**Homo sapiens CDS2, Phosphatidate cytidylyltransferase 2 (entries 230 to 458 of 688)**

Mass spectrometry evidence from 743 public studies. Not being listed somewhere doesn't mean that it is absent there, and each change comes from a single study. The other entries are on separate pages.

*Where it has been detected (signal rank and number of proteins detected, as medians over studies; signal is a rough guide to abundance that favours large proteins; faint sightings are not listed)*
- memory T cells | no. 2600 of 5500 (1 study)
- ventricular zone | no. 1800 of 2600 (1 study)
- anterior lens capsule | no. 2600 of 5500 (1 study)
- Ewing sarcoma cells | no. 3000 of 7300 (1 study)
- patient-derived tumoroids | no. 2900 of 6600 (1 study)
- articular chondrocytes | no. 3000 of 7200 (1 study)
- TT cells | no. 3200 of 8100 (1 study)
- U937 cells | no. 2200 of 4000 (2 studies, 1900 to 2600)
- cultured cancer cells | no. 3200 of 8300 (1 study)
- T24 cells | no. 2800 of 6400 (2 studies, 1300 to 4300)
- iPSC-derived cardiac cells | no. 2900 of 6800 (1 study)
- Patu-T cells | no. 1900 of 2800 (1 study)
- melanoma | no. 2800 of 6100 (2 studies, 2500 to 3100)
- colon mucosa | no. 2300 of 4200 (3 studies, 2100 to 2300)
- bronchial epithelial cells (Homo sapiens with Severe acute respiratory syndrome coronavirus 2) | no. 2600 of 5400 (1 study)
- glioblastoma tumor | no. 2000 of 3100 (1 study)
- primary hepatocytes | no. 2600 of 5400 (2 studies, 2600 to 2700)
- A549 cells (Homo sapiens with Severe acute respiratory syndrome coronavirus 2) | no. 2700 of 5500 (2 studies, 1700 to 3600)
- ileum | no. 2200 of 3500 (1 study)
- bronchial epithelial cells (Homo sapiens with Severe acute respiratory syndrome-related coronavirus) | no. 2700 of 5400 (1 study)
- RH36 cells | no. 2400 of 4300 (1 study)
- CD3+ T cells | no. 2000 of 3100 (1 study)
- colon | no. 2400 of 4400 (4 studies, 2000 to 2600)
- AGS cells | no. 2900 of 6500 (2 studies, 2300 to 3600)
- cultured breast cell line | no. 3000 of 6900 (1 study)
- neuroepithelial stem cells | no. 2100 of 3200 (1 study)
- kidney organoids | no. 2300 of 3800 (2 studies, 2200 to 2400)
- GAMG cells | no. 3100 of 7000 (2 studies, 2900 to 3200)
- T-REx-293 cells | no. 3500 of 8900 (1 study)
- differentiated neurons | no. 2100 of 3200 (1 study)
- dermal fibroblasts | no. 2800 of 5800 (7 studies, 2000 to 5000)
- HEK293 cells | no. 3000 of 6700 (26 studies, middle half 2000 to 3900)
- SK-OV-3 cells | no. 2000 of 2900 (1 study)
- THP-1 macrophages | no. 2800 of 5500 (2 studies, 2300 to 3200)
- monocyte-derived mature dendritic cells (Homo sapiens with Human alphaherpesvirus 2) | no. 2300 of 3900 (1 study)
- PC-3 cells | no. 3100 of 6900 (7 studies, 560 to 4600)
- induced pluripotent stem cells | no. 3300 of 7900 (9 studies, middle half 1800 to 4700)
- MDA-MB-231 cells | no. 3000 of 6400 (13 studies, middle half 2700 to 3800)
- mature monocyte-derived dendritic cells (Homo sapiens with human herpesvirus 2) | no. 2300 of 3800 (1 study)
- exocrine pancreas | no. 2900 of 5800 (2 studies, 2700 to 3000)
- chronic lymphocytic leukemia cells | no. 2300 of 3600 (2 studies, 1900 to 2600)
- colorectal adenoma | no. 3000 of 6300 (2 studies, 2600 to 3400)
- N/TERT-1 keratinocytes | no. 3100 of 6900 (1 study)
- brain microvascular endothelial cells | no. 3100 of 6500 (2 studies, 2400 to 3700)
- A549 cells (Homo sapiens with Human adenovirus C serotype 5) | no. 2900 of 5600 (1 study)
- monocyte-derived mature dendritic cells (Homo sapiens with Human alphaherpesvirus 1) | no. 2400 of 3900 (1 study)
- mature monocyte-derived dendritic cells | no. 2400 of 3800 (1 study)
- EBC-1 cells | no. 3200 of 7100 (1 study)
- cervical squamous cell carcinoma cells | no. 3100 of 6300 (1 study)
- iPS cells | no. 2400 of 3800 (4 studies, 2200 to 3500)
- HFF-1 cells | no. 3300 of 7200 (2 studies, 3200 to 3300)
- KM12 cells | no. 2500 of 4300 (1 study)
- A549-ACE2 cells (Homo sapiens with Severe acute respiratory syndrome coronavirus 2) | no. 2900 of 5700 (3 studies, 1400 to 3600)
- A549-ACE2 cells | no. 2900 of 5700 (3 studies, 1400 to 3500)
- MKL-1 cells (Homo sapiens with Merkel cell polyomavirus) | no. 2400 of 3900 (1 study)
- MUTZ-3 cells | no. 2500 of 4200 (1 study)
- MV4-11 cells | no. 2600 of 4300 (3 studies, 2200 to 4500)
- pancreatic tumor | no. 3600 of 8200 (2 studies, 2800 to 4300)
- gastric cancer cell lines | no. 3400 of 7500 (1 study)
- colon goblet cells | no. 3200 of 6800 (1 study)
- T-ALL cells | no. 3400 of 7500 (1 study)
- SW1990 cells | no. 3300 of 7000 (1 study)
- CD34+ bone marrow cells | no. 2500 of 4100 (1 study)
- valve interstitial cells | no. 3400 of 7600 (1 study)
- urothelial tumor cells | no. 2400 of 3700 (1 study)
- COR-L24 cells | no. 3700 of 8500 (1 study)
- SK-N-BE(2) cells (Homo sapiens with Human alphaherpesvirus 3) | no. 3000 of 5600 (1 study)
- cardiac fibroblasts | no. 2500 of 3900 (1 study)
- C-28/I2 cells | no. 2500 of 3800 (1 study)
- MCF10A cells | no. 3400 of 7200 (5 studies, 2000 to 4800)
- DKFZ-BT66 cells | no. 3000 of 5700 (1 study)
- mature monocyte-derived dendritic cells (Homo sapiens with human herpesvirus 1) | no. 2400 of 3800 (1 study)
- T47D cells | no. 3200 of 6400 (2 studies, 3000 to 3400)
- pericytes | no. 3200 of 6500 (1 study)
- HEK293T cells | no. 3000 of 5700 (22 studies, middle half 2200 to 4300)
- frontal cortex | no. 2500 of 3900 (4 studies, 2000 to 3100)
- PeTa cells | no. 2400 of 3700 (1 study)
- HUVEC | no. 3500 of 7500 (4 studies, 2000 to 5300)
- embryonic stem cells | no. 3600 of 8100 (4 studies, 2300 to 5100)
- pancreas | no. 3200 of 6400 (2 studies, 2400 to 4000)
- monocyte-derived mature dendritic cells | no. 2500 of 3900 (1 study)
- tumor | no. 3200 of 6200 (1 study)
- MelJuSo cells | no. 3300 of 6700 (1 study)
- dermal microvascular endothelial cells | no. 3300 of 6700 (2 studies, 2500 to 4100)
- SW1463 cells | no. 3800 of 8600 (1 study)
- skin | no. 2800 of 4700 (5 studies, 1900 to 3600)
- RKO cells | no. 3500 of 7300 (3 studies, 3000 to 4900)
- A549 cells (Homo sapiens with Influenza A virus) | no. 3800 of 8600 (3 studies, 3100 to 4900)
- KM12C cells | no. 3400 of 6800 (1 study)
- induced regulatory T cells | no. 2400 of 3500 (1 study)
- left atrium | no. 3000 of 5300 (1 study)
- C3A cells | no. 2400 of 3400 (1 study)
- right atrium | no. 3000 of 5200 (2 studies, 2700 to 3200)
- A549-hACE2 cells (Homo sapiens with Severe acute respiratory syndrome coronavirus 2) | no. 3400 of 6700 (1 study)
- NCI-H2030 cells | no. 3300 of 6200 (1 study)
- Kasumi-1 cells | no. 3000 of 5200 (2 studies, 2300 to 3700)
- ovarian tumor | no. 3500 of 7300 (3 studies, 2800 to 3800)
- HFF-1 cells (Homo sapiens with Human betaherpesvirus 5) | no. 2900 of 5100 (1 study)
- AsPC-1 cells | no. 3400 of 6700 (1 study)
- iPSC-derived midbrain dopaminergic neurons | no. 3400 of 6800 (2 studies, 2000 to 4900)
- PANC-1 cells | no. 3800 of 8500 (2 studies, 3800 to 3900)
- K029A cells | no. 3400 of 6600 (1 study)
- SNU-C5 cells (Homo sapiens with Escherichia coli) | no. 4000 of 9100 (1 study)
- WaGa cells (Homo sapiens with Merkel cell polyomavirus) | no. 2700 of 4200 (1 study)
- peripheral blood leukocytes | no. 2700 of 4100 (1 study)
- HaCaT cells | no. 3900 of 8400 (3 studies, 2600 to 4500)
- A549-hACE2 cells | no. 3500 of 6700 (1 study)
- MRC-5 cells | no. 3300 of 5900 (1 study)
- myotubes | no. 2900 of 4800 (1 study)
- OVCAR-8 cells | no. 3300 of 6000 (1 study)
- foreskin fibroblasts | no. 3200 of 5800 (2 studies, 910 to 5500)
- Jurkat cells | no. 3600 of 7000 (8 studies, middle half 3100 to 4300)
- MEL202 R625G-DEG cells | no. 3800 of 7900 (1 study)
- medulloblastoma | no. 3700 of 7700 (2 studies, 2100 to 5400)
- RCC4 cells | no. 3400 of 6300 (1 study)
- Ramos cells | no. 2800 of 4200 (1 study)
- iPSC-derived myoblasts | no. 3200 of 5700 (1 study)
- GSC456 glioblastoma stem cells | no. 3600 of 7000 (1 study)
- SW620 cells | no. 3500 of 6800 (3 studies, 3100 to 4000)
- HMy2.C1R cells | no. 3800 of 7700 (1 study)
- DLD-1 cells | no. 4100 of 9300 (2 studies, 3100 to 5200)
- KM12SM cells | no. 3500 of 6700 (1 study)
- Huh7 cells (Homo sapiens with SARS coronavirus) | no. 3500 of 6500 (1 study)
- SaOS-2 cells | no. 3600 of 7000 (1 study)
- HMC3 cells | no. 3900 of 8200 (1 study)
- U251 cells | no. 3200 of 5400 (1 study)
- A375 cells | no. 3900 of 8000 (5 studies, 3000 to 4600)
- synovial membrane | no. 3600 of 7000 (1 study)
- WM239A cells | no. 3700 of 7200 (1 study)
- kidney tubulointerstitium | no. 3600 of 6800 (1 study)
- HPNE cells | no. 3100 of 4900 (1 study)
- Caco-2 cells | no. 3200 of 5200 (3 studies, 1500 to 5000)
- kidney | no. 2700 of 3900 (1 study)
- pancreatic duct-like organoids | no. 2800 of 4200 (1 study)
- LS1034 cells | no. 3900 of 7900 (1 study)
- mesenchymal stem cells | no. 3100 of 5100 (2 studies, 1500 to 4800)
- exocrine pancreas parenchyma | no. 3400 of 5900 (1 study)
- OCI-AML2 cells | no. 2900 of 4400 (2 studies, 1700 to 4100)
- KG-1a cells | no. 3400 of 6000 (1 study)
- MRC-5 cells (Homo sapiens with Simian adenovirus Y25 with Severe acute respiratory syndrome coronavirus 2) | no. 3400 of 5900 (1 study)
- iPSC-derived microglia | no. 3000 of 4500 (2 studies, 1200 to 4700)
- OE33 cells | no. 3300 of 5500 (1 study)
- SNU-C5 cells | no. 4000 of 8000 (1 study)
- colorectal cancer organoids | no. 3500 of 6300 (2 studies, 3200 to 3900)
- induced hepatocytes | no. 3400 of 5900 (1 study)
- U2OS cells | no. 3300 of 5400 (5 studies, 2100 to 4900)
- enteroids | no. 3600 of 6300 (1 study)
- SW480 cells | no. 4000 of 7900 (5 studies, 2500 to 5300)
- UM-UC-3 cells | no. 3300 of 5200 (1 study)
- PNT1A cells | no. 3300 of 5300 (1 study)
- pericytes (Homo sapiens with Human immunodeficiency virus 1 with Severe acute respiratory syndrome coronavirus 2) | no. 3700 of 6500 (1 study)
- HCT116 cells | no. 3500 of 6000 (15 studies, middle half 2900 to 4600)
- breast | no. 3700 of 6600 (2 studies)
- GP2d cells | no. 3600 of 6200 (1 study)
- A375R cells | no. 3500 of 5600 (1 study)
- SD-1 cells | no. 3500 of 5700 (1 study)
- pericytes (Homo sapiens with Severe acute respiratory syndrome coronavirus 2) | no. 3700 of 6500 (1 study)
- MCF7 cells | no. 3900 of 7200 (6 studies, 2500 to 4700)
- trophectoderm-like cells | no. 4300 of 8600 (1 study)
- JeKo-1 cells | no. 3400 of 5500 (1 study)
- bladder cancer cell lines | no. 3200 of 4900 (1 study)
- NCI-H1975 cells | no. 4200 of 7900 (1 study)
- Calu-3 cells (Homo sapiens with Severe acute respiratory syndrome coronavirus 2) | no. 4000 of 7400 (4 studies, 1800 to 4900)
- prostate cancer cells | no. 4300 of 8400 (2 studies, 2600 to 6000)
- HL-60 cells | no. 3600 of 5700 (1 study)
- Panc 10.05 cells | no. 3500 of 5500 (1 study)
- U-87 MG cells | no. 4100 of 7400 (1 study)
- HAP1 cells | no. 3900 of 6700 (4 studies, 2400 to 4800)
- 22Rv1 cells | no. 3800 of 6300 (4 studies, 3300 to 4100)
- trophoblast stem cells | no. 3400 of 5200 (2 studies, 2900 to 3900)
- LS174T cells | no. 3700 of 6000 (1 study)
- MIA PaCa-2 cells | no. 3700 of 6100 (5 studies, 3100 to 4200)
- SU.86.86 cells | no. 4300 of 7900 (1 study)
- LM2 cells | no. 4100 of 7400 (1 study)
- SEM cells | no. 4300 of 8100 (1 study)
- renal proximal tubular epithelial cells | no. 3800 of 6400 (1 study)
- HT-1080 cells | no. 4400 of 8500 (2 studies, 3400 to 5500)
- DAOY cells | no. 4000 of 7000 (1 study)
- A549 cells (Homo sapiens with Simian adenovirus Y25 with Severe acute respiratory syndrome coronavirus 2) | no. 3800 of 6400 (1 study)
- tumor pericytes | no. 3600 of 5600 (1 study)
- lentoid bodies | no. 4500 of 8700 (1 study)
- MDA-MB-468 cells | no. 4000 of 6700 (3 studies, 2800 to 4400)
- fibroblasts | no. 4200 of 7600 (1 study)
- MOLT-4 cells | no. 3800 of 6100 (1 study)
- SK-N-BE(2) cells | no. 3900 of 6600 (2 studies, 3200 to 4600)
- EA.hy926 cells | no. 4300 of 7900 (2 studies, 3400 to 5200)
- JJN-3 cells | no. 4400 of 8400 (1 study)
- BT-549 cells | no. 4100 of 7200 (2 studies, 3500 to 4800)
- KG-1 cells | no. 3800 of 6000 (1 study)
- TEX cells | no. 4000 of 6800 (1 study)
- AC16 cells | no. 3900 of 6500 (2 studies, 3800 to 4100)
- BT-20 cells | no. 3800 of 6000 (2 studies, 2200 to 5400)
- synovial fibroblasts | no. 3800 of 6000 (1 study)
- renal proximal tubular epithelial cells (Homo sapiens with BK polyomavirus) | no. 3900 of 6400 (1 study)
- HaCaT cells (Homo sapiens with Human alphaherpesvirus 1) | no. 3700 of 5800 (1 study)
- sperm | no. 4100 of 6800 (2 studies, 2900 to 5200)
- CD4+CCR6- T cells | no. 3500 of 5000 (1 study)
- OCI-AML3 cells | no. 3900 of 6000 (1 study)
- bone marrow mesenchymal stromal cells | no. 3800 of 5800 (1 study)
- K562 cells | no. 4300 of 7700 (7 studies, 3200 to 4900)
- pluripotent stem cells | no. 3700 of 5600 (1 study)
- embryoid bodies | no. 4900 of 9500 (1 study)
- OV81.2 cells | no. 4200 of 7200 (1 study)
- aortic endothelial cells | no. 3900 of 6100 (2 studies, 2100 to 5700)
- liver endothelial cells | no. 4600 of 8400 (1 study)
- DKFZ-BT40 cells | no. 3800 of 5600 (1 study)
- ARPE-19 cells | no. 4600 of 8300 (1 study)
- Mono-Mac-6 cells | no. 3900 of 6000 (1 study)
- Calu-3 cells | no. 4300 of 7400 (2 studies, 3900 to 4800)
- pleura | no. 3800 of 5500 (1 study)
- LNCaP cells | no. 4100 of 6600 (3 studies, 1700 to 4800)
- hESC-derived organoids | no. 4300 of 7200 (1 study)
- Huh7 cells | no. 4400 of 7400 (9 studies, middle half 3600 to 4600)
- blood outgrowth endothelial cells | no. 4600 of 8300 (1 study)
- cardiac endothelial cells | no. 4700 of 8400 (1 study)
- MM1 cells | no. 3800 of 5600 (2 studies, 3700 to 4000)
- hTERT RPE-1 cells | no. 4500 of 7800 (2 studies, 4300 to 4800)
- TIG-3 cells | no. 4200 of 6700 (1 study)
- SET-2 cells | no. 4000 of 5900 (1 study)
- 293T cells | no. 4600 of 7600 (1 study)
- 1BR3-hTERT cells | no. 4500 of 7400 (1 study)
- HCCLM3 cells | no. 4000 of 5800 (1 study)
- 293T cells (Homo sapiens with Severe acute respiratory syndrome coronavirus 2) | no. 4600 of 7600 (1 study)
- colorectal tumor | no. 4300 of 6600 (2 studies, 2200 to 6500)
- kidney tubular epithelial cells | no. 5100 of 9200 (1 study)
- HFFF-TERT fibroblasts (Homo sapiens with Human betaherpesvirus 5) | no. 4700 of 7800 (1 study)
- SUM159PT cells | no. 4600 of 7200 (1 study)
- osteoblasts | no. 4600 of 7100 (1 study)
- SKOV3-IP1 cells | no. 4300 of 6300 (1 study)